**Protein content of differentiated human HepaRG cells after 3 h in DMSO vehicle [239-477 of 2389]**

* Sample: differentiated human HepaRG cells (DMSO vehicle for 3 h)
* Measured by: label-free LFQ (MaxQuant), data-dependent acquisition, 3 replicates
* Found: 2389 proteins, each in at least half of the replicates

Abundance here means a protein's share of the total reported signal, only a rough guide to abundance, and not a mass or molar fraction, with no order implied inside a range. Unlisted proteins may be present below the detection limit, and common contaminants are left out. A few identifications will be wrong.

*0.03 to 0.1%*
gene	protein id
AASS	Q9UDR5
ABHD14B	Q96IU4
ACADSB	P45954
ACAT2	Q9BWD1
ACLY	P53396
ACOT1	Q86TX2
ACOT13	Q9NPJ3
ACSS2	Q9NR19
ACTN4	O43707
ADH5	P11766
ADI1	Q9BV57
AGXT	P21549
AHCY	P23526
AK4	P27144
AKR7A2	O43488
ALAD	P13716
ALDH1B1	P30837
ALDH3A1	P30838
ANP32A	P39687
ANXA1	P04083
ANXA4	P09525
APRT	P07741
ARF1	P84077
ARHGDIA	P52565
ASL	P04424
ATP1A1	P05023
ATP5F1E/ATP5F1EP2	P56381
ATP5IF1	Q9UII2
ATP5MC1/ATP5MC2/ATP5MC3	P05496
ATP5PB	P24539
B2M	P61769
BAAT	Q14032
C11orf54	Q9H0W9
C1QBP	Q07021
CCT2	P78371
CCT3	P49368
CCT4	P50991
CCT8	P50990
CDC42	P60953
CISD1	Q9NZ45
CLYBL	Q8N0X4
CMBL	Q96DG6
CMPK1	P30085
CNDP2	Q96KP4
CNN3	Q15417
COX7A2	P14406
COX7C	P15954
CPS1	P31327
CRYZ	Q08257
CSNK2A2	P19784
CTSZ	Q9UBR2
CYC1	P08574
DDAH1	O94760
DDT/DDTL	P30046
DHCR24	Q15392
DPP7	Q9UHL4
DSTN	P60981
ECI1	P42126
ECI2	O75521
EEF1D	P29692
EHD2	Q9NZN4
EIF1	P41567
EPHX2	P34913
FAH	P16930
FAU	P62861
FLNA	P21333
GAA	P10253
GAGE13/GAGE2D/GAGE2A/…	Q4V321
GAMT	Q14353
GCDH	Q92947
GDI2	P50395
GLRX	P35754
GLUL	P15104
GLYAT	Q6IB77
GNAI2	P04899
GPT	P24298
GSR	P00390
H1-2	P16403
H2BC14/H2BC15/H2BC9/…	Q99879
HGD	Q93099
HIBCH	Q6NVY1
HINT2	Q9BX68
HLA-A	P04439
HMGB1/HMGB1P1	P09429
HMGCL	P35914
HNRNPA2B1	P22626
HSPA6/HSPA7	P17066
HYOU1	Q9Y4L1
IDH3A	P50213
IDI1	Q13907
IMMT	Q16891
ISOC2	Q96AB3
IVD	P26440
LAP3	P28838
LMAN1	P49257
LMAN2	Q12907
LRRC59	Q96AG4
MCCC1	Q96RQ3
MCCC2	Q9HCC0
MMUT	P22033
MRPL12	P52815
MTCH2	Q9Y6C9
MYL12A/MYL12B	P19105
NDUFA4	O00483
NDUFB10	O96000
NHERF1	O14745
NME1	P15531
NNT	Q13423
OGDH	Q02218
ORM1	P02763
PC	P11498
PCBD1	P61457
PCBP1	Q15365
PCBP2	Q15366
PCCA	P05165
PCCB	P05166
PDHA1	P08559
PDHB	P11177
PDIA4	P13667
PDIA6	Q15084
PDLIM1	O00151
PEPD	P12955
PGD	P52209
PGM1	P36871
PHB2	Q99623
PLEC	Q15149
PNPO	Q9NVS9
POR	P16435
PPA1	Q15181
PPIF	P30405
PSMA1	P25786
PSMA5	P28066
PSMB1	P20618
PSME1	Q06323
PSME2	Q9UL46
PTMS	P20962
QDPR	P09417
RAB1A	P62820
RAB6A/RAB6B	P20340
RACK1	P63244
RAP1B/RAP1BL	P61224
RPL10	P27635
RPL10A	P62906
RPL11	P62913
RPL13	P26373
RPL13A	P40429
RPL14	P50914
RPL15	P61313
RPL17	P18621
RPL18	Q07020
RPL18A	Q02543
RPL22	P35268
RPL23	P62829
RPL23A	P62750
RPL26	P61254
RPL27	P61353
RPL3	P39023
RPL31	P62899
RPL32	P62910
RPL35	P42766
RPL35A	P18077
RPL36	Q9Y3U8
RPL4	P36578
RPL5	P46777
RPL7A	P62424
RPL8	P62917
RPL9	P32969
RPLP0/RPLP0P6	P05388
RPN1	P04843
RPS10	P46783
RPS11	P62280
RPS12	P25398
RPS13	P62277
RPS14	P62263
RPS15	P62841
RPS15A	P62244
RPS16	P62249
RPS17	P08708
RPS18	P62269
RPS2	P15880
RPS21	P63220
RPS23	P62266
RPS24	P62847
RPS25	P62851
RPS27A	P62979
RPS29	P62273
RPS3	P23396
RPS3A	P61247
RPS4X	P62701
RPS5	P46782
RPS8	P62241
RPS9	P46781
S100A11	P31949
SAA1	P0DJI8
SCCPDH	Q8NBX0
SDHB	P21912
SEC22B	O75396
SEPTIN2	Q15019
SERBP1	Q8NC51
SERPINB1	P30740
SET/SETSIP	Q01105
SHMT1	P34896
SLC25A1	P53007
SLC25A6	P12236
SND1	Q7KZF4
SORD	Q00796
SQOR	Q9Y6N5
SRP14	P37108
SRSF3	P84103
SUB1	P53999
SUCLG1	P53597
SULT1A1/SULT1A2	P50225
TACO1	Q9BSH4
TAGLN2	P37802
TBCA	O75347
TCP1	P17987
TGM2	P21980
TIMM13	Q9Y5L4
TIMM8A	O60220
TKFC	Q3LXA3
TMED10	P49755
TMSB10	P63313
TMT1A	Q9H8H3
TOM1L1	O75674
TPT1	P13693
TUBA1C	Q9BQE3
TXNDC17	Q9BRA2
TXNDC5	Q8NBS9
TXNRD1	Q16881
UBA1	P22314
UGT1A7	Q9HAW7
UGT1A9/UGT1A8	O60656
UGT2B15	P54855
UQCRC1	P31930
UQCRC2	P22695
WDR1	O75083
XRCC5	P13010
YWHAG	P61981
YWHAQ	P27348